Title: Proline-rich protein 33 (Prr33), Mus musculus

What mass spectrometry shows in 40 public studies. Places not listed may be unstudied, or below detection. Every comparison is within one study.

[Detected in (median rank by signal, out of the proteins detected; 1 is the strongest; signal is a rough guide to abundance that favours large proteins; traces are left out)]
- gastrocnemius muscle	no. 330 of 2700 (7 studies, 150 to 590)
- rectus femoris muscle	no. 370 of 2700 (1 study)
- quadriceps muscle	no. 400 of 3100 (3 studies, 340 to 880)
- triceps brachii muscle	no. 410 of 2000 (1 study)
- tibialis anterior muscle	no. 400 of 1900 (4 studies, 320 to 490)
- skeletal muscle	no. 550 of 3300 (15 studies, middle half 370 to 920)
- muscle-tendon junction	no. 750 of 3400 (1 study)
- muscle	no. 1000 of 3500 (2 studies, 560 to 1500)
- soleus muscle	no. 1400 of 4500 (6 studies, 1100 to 1700)
- tendon	no. 2300 of 3600 (1 study)
- colon	no. 3200 of 4800 (1 study)
- diaphragm	no. 3700 of 6100 (1 study)

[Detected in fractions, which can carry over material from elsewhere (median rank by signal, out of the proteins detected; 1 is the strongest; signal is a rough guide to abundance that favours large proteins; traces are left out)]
- skeletal muscle, insoluble fraction	no. 120 of 1800 (1 study)
- skeletal muscle, myofibrillar fraction	no. 280 of 1100 (1 study)

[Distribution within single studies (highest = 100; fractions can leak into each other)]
- skeletal muscle 100

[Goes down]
- COX10 knockout vs wild type [gastrocnemius muscle of adult male mice]: 4.4-fold (n=3)

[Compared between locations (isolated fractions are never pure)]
- type IIb vs type I fibers [myosin-heavy-chain-immunolabeled, laser-microdissected skeletal muscle fibers from soleus and tibialis anterior of wild-type mice]: 7.1-fold higher (n=15)
- tendon vs central muscle [soleus muscle of mice, dissected into parts]: 4.5-fold lower (n=4)
- tendon vs muscle-tendon junction [soleus muscle of mice, dissected into parts]: 2.5-fold lower (n=4)